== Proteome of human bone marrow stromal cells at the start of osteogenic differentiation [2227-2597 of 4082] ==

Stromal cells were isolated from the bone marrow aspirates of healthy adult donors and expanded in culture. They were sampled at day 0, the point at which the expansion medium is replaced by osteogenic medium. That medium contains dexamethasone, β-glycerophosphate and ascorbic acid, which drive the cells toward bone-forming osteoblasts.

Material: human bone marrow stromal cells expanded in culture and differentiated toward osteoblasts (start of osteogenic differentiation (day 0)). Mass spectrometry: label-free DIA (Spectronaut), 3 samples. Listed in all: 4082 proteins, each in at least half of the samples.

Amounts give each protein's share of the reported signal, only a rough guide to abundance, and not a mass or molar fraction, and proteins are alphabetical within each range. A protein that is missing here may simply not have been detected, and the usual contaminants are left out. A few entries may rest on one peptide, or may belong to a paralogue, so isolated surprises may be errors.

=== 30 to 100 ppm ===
Symbol,Protein name
AAGAB,Alpha- and gamma-adaptin-binding protein p34
AARSD1,Alanyl-tRNA editing protein Aarsd1
ABCF2,ATP-binding cassette sub-family F member 2
ABHD10,"Palmitoyl-protein thioesterase ABHD10, mitochondrial"
ABRAXAS2,BRISC complex subunit Abraxas 2
ACAP2,"Arf-GAP with coiled-coil, ANK repeat and PH domain-containing protein 2"
ACOT13,Acyl-coenzyme A thioesterase 13
ACOT8,Acyl-coenzyme A thioesterase 8
ACSS2,"Acetyl-coenzyme A synthetase, cytoplasmic"
ACTR10,Actin-related protein 10
ACTR1B,Beta-centractin
ADH1B,All-trans-retinol dehydrogenase [NAD(+)] ADH1B
AGFG1,Arf-GAP domain and FG repeat-containing protein 1
AGK,"Acylglycerol kinase, mitochondrial"
AGO2,Protein argonaute-2
AKR1C2,Aldo-keto reductase family 1 member C2
AKT2,RAC-beta serine/threonine-protein kinase
ALAD,Delta-aminolevulinic acid dehydratase
ALG11,"GDP-Man:Man(3)GlcNAc(2)-PP-Dol alpha-1,2-mannosyltransferase"
ALG12,"Dol-P-Man:Man(7)GlcNAc(2)-PP-Dol alpha-1,6-mannosyltransferase"
AMDHD2,N-acetylglucosamine-6-phosphate deacetylase
ANKRD31,Ankyrin repeat domain-containing protein 31
ANTXR1,Anthrax toxin receptor 1
APOE,Apolipoprotein E
ARF6,ADP-ribosylation factor 6
ARFGEF1,Brefeldin A-inhibited guanine nucleotide-exchange protein 1
ARFIP1,Arfaptin-1
ARHGAP18,Rho GTPase-activating protein 18
ARMT1,Damage-control phosphatase ARMT1
ASAP1,"Arf-GAP with SH3 domain, ANK repeat and PH domain-containing protein 1"
ASMTL,Probable bifunctional dTTP/UTP pyrophosphatase/methyltransferase protein
ASPSCR1,Tether containing UBX domain for GLUT4
ATG7,Ubiquitin-like modifier-activating enzyme ATG7
ATP11C,Phospholipid-transporting ATPase IG
ATP2C1,Calcium-transporting ATPase type 2C member 1
ATRN,Attractin
ATXN2,Ataxin 2
B3GLCT,"Beta-1,3-glucosyltransferase"
BABAM2,BRISC and BRCA1-A complex member 2
BCAS2,Pre-mRNA-splicing factor SPF27
BCL2L13,Bcl-2-like protein 13
BDH2,Dehydrogenase/reductase SDR family member 6
BTF3,Transcription factor BTF3
CA12,Carbonic anhydrase 12
CAMK1,Calcium/calmodulin-dependent protein kinase type 1
CAV2,Caveolin-2
CC2D1A,Coiled-coil and C2 domain-containing protein 1A
CCDC124,Coiled-coil domain-containing protein 124
CCDC80,Coiled-coil domain-containing protein 80
CDC42BPA,Serine/threonine-protein kinase MRCK alpha
CDK11B,Cyclin-dependent kinase 11B
CELF2,CUGBP Elav-like family member 2
CFAP20,Cilia- and flagella-associated protein 20
CHMP2A,Charged multivesicular body protein 2a
CHUK,Inhibitor of nuclear factor kappa-B kinase subunit alpha
CIAPIN1,Anamorsin
CLPTM1L,Lipid scramblase CLPTM1L
CLPX,"ATP-dependent clpX-like chaperone, mitochondrial"
CLUH,Clustered mitochondria protein homolog
CNPY2,Protein canopy homolog 2
COG2,Conserved oligomeric Golgi complex subunit 2
COL4A1,Collagen alpha-1(IV) chain
COPS7A,COP9 signalosome complex subunit 7a
COPS8,COP9 signalosome complex subunit 8
CREG1,Protein CREG1
CRELD2,Protein disulfide isomerase CRELD2
CSNK2A2,Casein kinase II subunit alpha'
CTPS2,CTP synthase 2
CUL4A,Cullin-4A
CUL7,Cullin-7
CYP20A1,Cytochrome P450 20A1
DARS2,"Aspartate--tRNA ligase, mitochondrial"
DCAF8,DDB1- and CUL4-associated factor 8
DDX46,Probable ATP-dependent RNA helicase DDX46
DIABLO,Diablo IAP-binding mitochondrial protein
DLGAP4,Disks large-associated protein 4
DNAAF5,Dynein axonemal assembly factor 5
DNAJA1,DnaJ homolog subfamily A member 1
DNPEP,Aspartyl aminopeptidase
DOCK11,Dedicator of cytokinesis protein 11
DOK1,Docking protein 1
DYM,Dymeclin
DYNLL1,"Dynein light chain 1, cytoplasmic"
EGFR,Epidermal growth factor receptor
EIF4G3,Eukaryotic translation initiation factor 4 gamma 3
EIPR1,EARP and GARP complex-interacting protein 1
ELOB,Elongin-B
ELP3,Elongator complex protein 3
EMC2,ER membrane protein complex subunit 2
EMC7,Endoplasmic reticulum membrane protein complex subunit 7
EML1,Echinoderm microtubule-associated protein-like 1
EML3,Echinoderm microtubule-associated protein-like 3
EPN2,Epsin-2
ERAP2,Endoplasmic reticulum aminopeptidase 2
ERGIC3,Endoplasmic reticulum-Golgi intermediate compartment protein 3
EXOC2,Exocyst complex component 2
EXOC7,Exocyst complex component 7
FAF1,FAS-associated factor 1
FAM120C,Constitutive coactivator of PPAR-gamma-like protein 2
FAM162A,Protein FAM162A
FBLIM1,Filamin-binding LIM protein 1
FBXO7,F-box only protein 7
FCGRT,IgG receptor FcRn large subunit p51
FTSJ3,pre-rRNA 2'-O-ribose RNA methyltransferase FTSJ3
FUCA2,Plasma alpha-L-fucosidase
FYCO1,FYVE and coiled-coil domain-containing protein 1
GIT2,ARF GTPase-activating protein GIT2
GNAQ,Guanine nucleotide-binding protein G(q) subunit alpha
GNL1,Guanine nucleotide-binding protein-like 1
GNPAT,Dihydroxyacetone phosphate acyltransferase
GOLIM4,Golgi integral membrane protein 4
GPC6,Glypican-6
GPX4,Phospholipid hydroperoxide glutathione peroxidase GPX4
GRK2,Beta-adrenergic receptor kinase 1
GUSB,Beta-glucuronidase
H2AC4/H2AC25/H2AC6,Histone H2A type 1-B/E
HAPLN1,Hyaluronan and proteoglycan link protein 1
HBS1L,HBS1-like protein
HDHD2,Haloacid dehalogenase-like hydrolase domain-containing protein 2
HEBP1,Heme-binding protein 1
HEBP2,Heme-binding protein 2
HMGCL,"Hydroxymethylglutaryl-CoA lyase, mitochondrial"
HNMT,Histamine N-methyltransferase
HOOK3,Protein Hook homolog 3
HPRT1,Hypoxanthine-guanine phosphoribosyltransferase
HSDL2,Hydroxysteroid dehydrogenase-like protein 2
HSPA12A,Heat shock 70 kDa protein 12A
IDH3B,"Isocitrate dehydrogenase [NAD] subunit beta, mitochondrial"
IDH3G,"Isocitrate dehydrogenase [NAD] subunit gamma, mitochondrial"
IDI1,Isopentenyl-diphosphate Delta-isomerase 1
INPPL1,"Phosphatidylinositol 3,4,5-trisphosphate 5-phosphatase 2"
ISOC1,Isochorismatase domain-containing protein 1
ITGA1,Integrin alpha-1
ITPR1,"Inositol 1,4,5-trisphosphate-gated calcium channel ITPR1"
KCNMA1,Calcium-activated potassium channel subunit alpha-1
KDELR1,ER lumen protein-retaining receptor 1
KIAA2013,Uncharacterized protein KIAA2013
KIF2A,Kinesin-like protein KIF2A
KPNA1,Importin subunit alpha-5
KYAT3,Kynurenine--oxoglutarate transaminase 3
LAMTOR1,Ragulator complex protein LAMTOR1
LARP4B,La-related protein 4B
LBR,Delta(14)-sterol reductase LBR
LCLAT1,Lysocardiolipin acyltransferase 1
LHPP,Phospholysine phosphohistidine inorganic pyrophosphate phosphatase
LRRC15,Leucine-rich repeat-containing protein 15
LRRFIP1,Leucine-rich repeat flightless-interacting protein 1
LSM3,U6 snRNA-associated Sm-like protein LSm3
LYPLA2,Acyl-protein thioesterase 2
LZTFL1,Leucine zipper transcription factor-like protein 1
MCM6,DNA replication licensing factor MCM6
MCU,"Calcium uniporter protein, mitochondrial"
MED1,Mediator of RNA polymerase II transcription subunit 1
MEMO1,Protein MEMO1
METAP2,Methionine aminopeptidase 2
MFF,Mitochondrial fission factor
MGAT1,"Alpha-1,3-mannosyl-glycoprotein 2-beta-N-acetylglucosaminyltransferase"
MIA2,Melanoma inhibitory activity protein 2
MIA3,Transport and Golgi organization protein 1 homolog
MICAL2,[F-actin]-monooxygenase MICAL2
MIOS,GATOR2 complex protein MIOS
MKRN2,E3 ubiquitin-protein ligase makorin-2
MPZL1,Myelin protein zero-like protein 1
MRE11,Double-strand break repair protein MRE11
MRPL15,Large ribosomal subunit protein uL15m
MRPL19,Large ribosomal subunit protein bL19m
MRPS23,Small ribosomal subunit protein mS23
MRPS27,Small ribosomal subunit protein mS27
MSH2,DNA mismatch repair protein Msh2
MSI2,RNA-binding protein Musashi homolog 2
MSTO1,Protein misato homolog 1
MTAP,S-methyl-5'-thioadenosine phosphorylase
MTMR9,Myotubularin-related protein 9
MTOR,Serine/threonine-protein kinase mTOR
MVD,Diphosphomevalonate decarboxylase
MYO18A,Unconventional myosin-XVIIIa
MYO5A,Unconventional myosin-Va
NAA35,"N-alpha-acetyltransferase 35, NatC auxiliary subunit"
NACC1,Nucleus accumbens-associated protein 1
NAT10,RNA cytidine acetyltransferase
NCOA5,Nuclear receptor coactivator 5
NDUFA8,NADH dehydrogenase [ubiquinone] 1 alpha subcomplex subunit 8
NIBAN1,Protein Niban 1
NIF3L1,NIF3-like protein 1
NIT2,Omega-amidase NIT2
NMT2,Glycylpeptide N-tetradecanoyltransferase 2
NOL6,Nucleolar protein 6
NOL9,Polynucleotide 5'-hydroxyl-kinase NOL9
NQO2,Ribosyldihydronicotinamide dehydrogenase [quinone]
NR3C1,Glucocorticoid receptor
NRP1,Neuropilin-1
NSA2,Ribosome biogenesis protein NSA2 homolog
NUB1,NEDD8 ultimate buster 1
NUCKS1,Nuclear ubiquitous casein and cyclin-dependent kinase substrate 1
NUP107,Nuclear pore complex protein Nup107
NUP133,Nuclear pore complex protein Nup133
NUP160,Nuclear pore complex protein Nup160
NUP88,Nuclear pore complex protein Nup88
OGT,UDP-N-acetylglucosamine--peptide N-acetylglucosaminyltransferase 110 kDa subunit
OPA1,"Dynamin-like GTPase OPA1, mitochondrial"
OSBPL10,Oxysterol-binding protein-related protein 10
OSBPL9,Oxysterol-binding protein-related protein 9
OVCA2,Esterase OVCA2
OXCT1,"Succinyl-CoA:3-ketoacid coenzyme A transferase 1, mitochondrial"
PANK4,4'-phosphopantetheine phosphatase
PARP14,Protein mono-ADP-ribosyltransferase PARP14
PDE12,"2',5'-phosphodiesterase 12"
PDXK,Pyridoxal kinase
PEA15,Astrocytic phosphoprotein PEA-15
PEF1,Peflin
PEX5,Peroxisomal targeting signal 1 receptor
PFDN2,Prefoldin subunit 2
PGM2L1,"Glucose 1,6-bisphosphate synthase"
PGP,Glycerol-3-phosphate phosphatase
PHAX,Phosphorylated adapter RNA export protein
PIEZO1,Piezo-type mechanosensitive ion channel component 1
PIGK,GPI-anchor transamidase
PIGT,GPI-anchor transamidase component PIGT
PIGU,GPI-anchor transamidase component PIGU
PITHD1,PITH domain-containing protein 1
PLA2G4A,Cytosolic phospholipase A2
PLS3,
PLXNA1,Plexin-A1
PLXNA2,Plexin-A2
PNPLA6,Patatin-like phospholipase domain-containing protein 6
PNPT1,"Polyribonucleotide nucleotidyltransferase 1, mitochondrial"
POGLUT2,Protein O-glucosyltransferase 2
POLDIP2,Polymerase delta-interacting protein 2
PPARD,Peroxisome proliferator-activated receptor delta
PPFIA1,Liprin-alpha-1
PPP2R5E,Serine/threonine-protein phosphatase 2A 56 kDa regulatory subunit epsilon isoform
PPP3CC,Serine/threonine-protein phosphatase 2B catalytic subunit gamma isoform
PPP4C,Serine/threonine-protein phosphatase 4 catalytic subunit
PPP4R3A,Serine/threonine-protein phosphatase 4 regulatory subunit 3A
PREB,Guanine nucleotide-exchange factor SEC12
PRPF4,U4/U6 small nuclear ribonucleoprotein Prp4
PRPF6,Pre-mRNA-processing factor 6
PRPS2,Ribose-phosphate pyrophosphokinase 2
PRPSAP2,Phosphoribosyl pyrophosphate synthase-associated protein 2
PRRC2A,Protein PRRC2A
PRSS23,Serine protease 23
PTCD3,Small ribosomal subunit protein mS39
PUM3,Pumilio homolog 3
PVR,Poliovirus receptor
QRICH1,Transcriptional regulator QRICH1
RAB11FIP5,Rab11 family-interacting protein 5
RAB34,Ras-related protein Rab-34
RAB5B,Ras-related protein Rab-5B
RABGEF1,Rab5 GDP/GTP exchange factor
RBM10,RNA-binding protein 10
RBM12,RNA-binding protein 12
RBM3,RNA-binding protein 3
RDH14,Retinol dehydrogenase 14
REEP5,Receptor expression-enhancing protein 5
RETREG2,Reticulophagy regulator 2
RETREG3,Reticulophagy regulator 3
RHOT1,Mitochondrial Rho GTPase 1
RHOT2,Mitochondrial Rho GTPase 2
RILPL1,RILP-like protein 1
RIPOR1,Rho family-interacting cell polarization regulator 1
RPTOR,Regulatory-associated protein of mTOR
RRM1,Ribonucleoside-diphosphate reductase large subunit
S100A16,Protein S100-A16
SAE1,SUMO-activating enzyme subunit 1
SCO1,"Protein SCO1 homolog, mitochondrial"
SCYL2,SCY1-like protein 2
SEL1L,Protein sel-1 homolog 1
SERPINI1,Neuroserpin
SETD3,Actin-histidine N-methyltransferase
SETD7,Histone-lysine N-methyltransferase SETD7
SF3A2,Splicing factor 3A subunit 2
SF3B4,Splicing factor 3B subunit 4
SGSH,N-sulphoglucosamine sulphohydrolase
SH3BGRL,Adapter SH3BGRL
SH3KBP1,SH3 domain-containing kinase-binding protein 1
SHOC2,Leucine-rich repeat protein SHOC-2
SHPK,Sedoheptulokinase
SKA2,"Family with sequence similarity 33, member A, isoform CRA_c"
SLAIN2,SLAIN motif-containing protein 2
SLC12A9,Solute carrier family 12 member 9
SLC25A20,Mitochondrial carnitine/acylcarnitine carrier protein
SLC30A1,Proton-coupled zinc antiporter SLC30A1
SLC35A2,UDP-galactose translocator
SLC35F6,Solute carrier family 35 member F6
SLC9A6,Sodium/hydrogen exchanger 6
SMAP2,Stromal membrane-associated protein 2
SMARCA5,SWI/SNF-related matrix-associated actin-dependent regulator of chromatin subfamily A member 5
SMC2,Structural maintenance of chromosomes protein 2
SMCHD1,Structural maintenance of chromosomes flexible hinge domain-containing protein 1
SMU1,WD40 repeat-containing protein SMU1
SNX27,Sorting nexin-27
SNX4,Sorting nexin-4
SORBS3,Vinexin
SPATS2L,SPATS2-like protein
SPECC1,Cytospin-B
SPOCK1,Testican-1
SRR,Serine racemase
STAM,Signal transducing adapter molecule 1
STAMBP,STAM-binding protein
STIM1,Stromal interaction molecule 1
STK10,Serine/threonine-protein kinase 10
STK38,Serine/threonine-protein kinase 38
STRN,Striatin
STXBP5,Syntaxin-binding protein 5
SUMF1,Formylglycine-generating enzyme
SUPT16H,FACT complex subunit SPT16
SUPT5H,Transcription elongation factor SPT5
SYNC,Syncoilin
TAB1,TGF-beta-activated kinase 1 and MAP3K7-binding protein 1
TAP1,Antigen peptide transporter 1
TAP2,Antigen peptide transporter 2
TBC1D10B,TBC1 domain family member 10B
TBCC,Tubulin-specific chaperone C
TBK1,Serine/threonine-protein kinase TBK1
TGOLN2,Trans-Golgi network integral membrane protein 2
THPO,Thrombopoietin
THUMPD1,THUMP domain-containing protein 1
TKFC,Triokinase/FMN cyclase
TMBIM6,Transmembrane BAX inhibitor motif containing 6
TMED3,Transmembrane emp24 domain-containing protein 3
TMED4,Transmembrane emp24 domain-containing protein 4
TMEM11,"Transmembrane protein 11, mitochondrial"
TMEM87A,Transmembrane protein 87A
TNPO2,Transportin-2
TNPO3,Transportin-3
TNS2,Tensin-2
TNS3,Tensin-3
TOLLIP,Toll-interacting protein
TP53I11,Tumor protein p53-inducible protein 11
TPR,Nucleoprotein TPR
TRAPPC12,Trafficking protein particle complex subunit 12
TRIM3,Tripartite motif-containing protein 3
TRIO,Triple functional domain protein
TRIP11,Thyroid receptor-interacting protein 11
TRIP12,E3 ubiquitin-protein ligase TRIP12
TRPM4,Transient receptor potential cation channel subfamily M member 4
TST,Thiosulfate sulfurtransferase
TUBG1,Tubulin gamma-1 chain
U2SURP,U2 snRNP-associated SURP motif-containing protein
UBE2I,SUMO-conjugating enzyme UBC9
UBE2L3,Ubiquitin-conjugating enzyme E2 L3
UBE3C,Ubiquitin-protein ligase E3C
UBE4B,Ubiquitin conjugation factor E4 B
UCHL3,Ubiquitin carboxyl-terminal hydrolase isozyme L3
UPF2,Regulator of nonsense transcripts 2
UQCRFS1,"Cytochrome b-c1 complex subunit Rieske, mitochondrial"
USP12/USP46,Ubiquitin carboxyl-terminal hydrolase 12
USP39,Ubiquitin carboxyl-terminal hydrolase 39
USP8,Ubiquitin carboxyl-terminal hydrolase 8
UTP15,U3 small nucleolar RNA-associated protein 15 homolog
VAC14,Protein VAC14 homolog
VCAN,Versican core protein
VKORC1L1,vitamin-K-epoxide reductase (warfarin-sensitive)
VPS25,Vacuolar protein-sorting-associated protein 25
VPS33B,Vacuolar protein sorting-associated protein 33B
VPS51,Vacuolar protein sorting-associated protein 51 homolog
VPS52,Vacuolar protein sorting-associated protein 52 homolog
VTI1B,Vesicle transport through interaction with t-SNAREs homolog 1B
WASHC2A,WASH complex subunit 2A
WASHC4,WASH complex subunit 4
WBP11,WW domain-binding protein 11
WDR43,WD repeat-containing protein 43
WDR44,WD repeat-containing protein 44
WFS1,Wolframin
XPO7,Exportin-7
XRCC1,DNA repair protein XRCC1
XRN1,5'-3' exoribonuclease 1
YIF1B,Protein YIF1B
ZC3HC1,Zinc finger C3HC-type protein 1
ZFR,Zinc finger RNA-binding protein
ZNF326,DBIRD complex subunit ZNF326